== Ubiquitin-like protein 4A (UBL4A), Bos taurus ==

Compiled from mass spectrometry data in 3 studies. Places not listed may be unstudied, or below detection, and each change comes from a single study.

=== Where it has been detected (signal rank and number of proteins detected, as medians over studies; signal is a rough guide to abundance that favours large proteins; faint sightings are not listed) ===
testis [no. 2000 of 4400 (1 study)]
kidney [no. 2600 of 5200 (1 study)]
arcuate nucleus [no. 2600 of 4300 (1 study)]